Title: PC 18:0_18:0

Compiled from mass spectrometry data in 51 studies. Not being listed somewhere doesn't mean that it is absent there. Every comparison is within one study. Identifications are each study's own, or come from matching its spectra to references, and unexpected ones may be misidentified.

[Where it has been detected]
• blood plasma (Homo sapiens) — 8 studies
• liver (Mus musculus) — 4 studies
• blood serum (Homo sapiens) — 3 studies
• blood plasma (Rattus norvegicus) — 3 studies
• heart (Mus musculus) — 2 studies
• basal ganglia (Mus musculus) — 2 studies
• cerebellum (Mus musculus) — 2 studies
• cerebral cortex (Mus musculus) — 2 studies
• hippocampus (Mus musculus) — 2 studies
• hypothalamus (Mus musculus) — 2 studies
• medulla (Mus musculus) — 2 studies
• midbrain (Mus musculus) — 2 studies
• olfactory bulb (Mus musculus) — 2 studies
• pons (Mus musculus) — 2 studies
• thalamus (Mus musculus) — 2 studies
• whole body (Haemonchus contortus) — 1 study
• CD4+ T cells (Homo sapiens) — 1 study
• breast milk (Homo sapiens) — 1 study
• subcutaneous adipose tissue (Homo sapiens) — 1 study
• visceral adipose tissue (Homo sapiens) — 1 study
• MDA-MB-231 cells (Homo sapiens) — 1 study
• superior frontal grey matter (Homo sapiens) — 1 study
• superior frontal white matter (Homo sapiens) — 1 study
• superior parietal grey matter (Homo sapiens) — 1 study
• superior parietal white matter (Homo sapiens) — 1 study
• umbilical cord blood plasma (Homo sapiens) — 1 study
• HCT116 spheroids (Homo sapiens) — 1 study
• HT-29 spheroids (Homo sapiens) — 1 study
• U2OS cells (Homo sapiens) — 1 study
• MCF-7 cells (Homo sapiens) — 1 study
• T-47D cells (Homo sapiens) — 1 study
• A549 cells (Homo sapiens) — 1 study
• RCC4 cells (Homo sapiens) — 1 study
• dorsolateral prefrontal cortex (Homo sapiens) — 1 study
• eye (Mus musculus) — 1 study
• testis (Mus musculus) — 1 study
• white adipose tissue (Mus musculus) — 1 study
• cecal contents (Mus musculus) — 1 study
• cecal contents (Mus musculus with Clostridioides difficile) — 1 study
• bone marrow-derived macrophages (Mus musculus) — 1 study
• small intestine contents (Mus musculus) — 1 study
• blood plasma (Mus musculus) — 1 study
• embryonic fibroblasts (Mus musculus) — 1 study
• lung airways (Mus musculus) — 1 study
• blood serum (Mus musculus) — 1 study
• cultured kidney cells (Mus musculus) — 1 study
• spinal cord (Mus musculus) — 1 study
• brain (Mus musculus) — 1 study
• spleen (Myotis lucifugus) — 1 study
• spleen (Myotis lucifugus with Pseudogymnoascus destructans) — 1 study
• white adipose tissue (Myotis lucifugus) — 1 study
• right ventricle (Rattus norvegicus) — 1 study
• blood serum (Rattus norvegicus) — 1 study
• kidney (Rattus norvegicus) — 1 study
• lung (Rattus norvegicus) — 1 study
• liver (Rattus norvegicus) — 1 study
• brown adipose tissue (Rattus norvegicus) — 1 study
• white adipose tissue (Rattus norvegicus) — 1 study

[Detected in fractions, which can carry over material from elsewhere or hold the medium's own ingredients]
• frontal cortex, extracellular vesicles (Homo sapiens) — 1 study
• skeletal muscle, mitochondria (Mus musculus) — 1 study

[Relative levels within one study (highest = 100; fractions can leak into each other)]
• Mus musculus: cerebellum 100, olfactory bulb 94, hypothalamus 78, thalamus 75, down to hippocampus 32

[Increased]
• high-fat diet vs low-fat control diet, before meal [blood plasma of rats fed a high-fat diet vs blood plasma of rats fed a low-fat control diet]: 1.7× (n=10)
• TLR3 ligand (48 h) vs untreated [bone marrow-derived macrophages from male C57BL/6J mice]: 1.8× (n=4)
• TLR4 ligand (48 h) vs untreated [bone marrow-derived macrophages from male C57BL/6J mice]: 2.4× (n=4)
• TLR7 ligand (48 h) vs untreated [bone marrow-derived macrophages from male C57BL/6J mice]: 1.9× (n=4)
• TLR9 ligand (48 h) vs untreated [bone marrow-derived macrophages from male C57BL/6J mice]: 1.9× (n=4)
• TLR3 ligand (24 h) vs untreated [bone marrow-derived macrophages differentiated in culture from C57BL/6J mice]: 1.7× (n=4)
• TLR4 ligand (24 h) vs untreated [bone marrow-derived macrophages differentiated in culture from C57BL/6J mice]: 1.7× (n=4)
• TLR2 ligand (48 h) vs untreated [bone marrow-derived macrophages differentiated in culture from C57BL/6J mice]: 1.5× (n=4)
• TLR4 ligand (48 h) vs untreated [bone marrow-derived macrophages differentiated in culture from C57BL/6J mice]: 2.2× (n=4); this study has 2 more such comparisons
• TLR2 ligand (48 h) vs untreated, wild type [bone marrow-derived macrophages from C57BL/6J mice]: 1.9× (n=4)
• TLR3 ligand (48 h) vs untreated, wild type [bone marrow-derived macrophages from C57BL/6J mice]: 1.9× (n=3)
• TLR4 ligand (48 h) vs untreated, wild type [bone marrow-derived macrophages from C57BL/6J mice]: 2.8× (n=4)
• TLR3 ligand (48 h) vs untreated, TRIF knockout [bone marrow-derived macrophages from C57BL/6J mice]: 1.8× (n=4)
• TLR4 ligand (48 h) vs untreated, TRIF knockout [bone marrow-derived macrophages from C57BL/6J mice]: 1.7× (n=3)
• TLR2 ligand (48 h) vs untreated [bone marrow-derived macrophages from C57BL/6J mice]: 1.7× (n=4)
• TLR3 ligand (48 h) vs untreated [bone marrow-derived macrophages from C57BL/6J mice]: 1.8× (n=4)
• TLR4 ligand (48 h) vs untreated [bone marrow-derived macrophages from C57BL/6J mice]: 3× (n=4)
• TLR7 ligand (48 h) vs untreated [bone marrow-derived macrophages from C57BL/6J mice]: 2.2× (n=4); this study has 2 more such comparisons
• TLR3 ligand vs untreated [bone marrow-derived macrophages from C57BL/6J mice, wild-type]: 1.9× (n=4)
• TLR4 ligand vs untreated [bone marrow-derived macrophages from C57BL/6J mice, wild-type]: 2.4× (n=4)
• TLR4 ligand plus interferon-gamma vs untreated [bone marrow-derived macrophages from C57BL/6J mice, wild-type]: 2.8× (n=4)
• TLR4 ligand plus interferon-gamma vs untreated, in IFNAR knockout cells [bone marrow-derived macrophages from C57BL/6J mice, IFNAR knockout]: 1.6× (n=4)
• 30 h after C. difficile challenge vs before challenge [cecal content of cefoperazone-treated adult C57BL/6 mice]: 2.1× (n=7)
• Ift88 knockout vs Ift88 rescue [mouse Ift88-null kidney cells]: 1.9× (n=6)
• giredestrant (1 nM, 7 days) vs DMSO [human MCF-7 breast cancer cells]: 1.6× (n=4)
• giredestrant plus palbociclib (7 days) vs DMSO [human MCF-7 breast cancer cells]: 2.2× (n=4)

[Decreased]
• PFOA vs vehicle [liver of female humanized PPARa mice]: 1.9× (n=6)
• PFOA vs vehicle [liver of male humanized PPARa mice]: 1.6× (n=5)

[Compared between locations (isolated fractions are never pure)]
• cerebellum vs cerebral cortex [brain regions of 92-week-old wild-type C57BL/6N mice]: 1.5× higher (n=16)
• olfactory bulb vs cerebral cortex [brain regions of 92-week-old wild-type C57BL/6N mice]: 1.8× higher (n=15)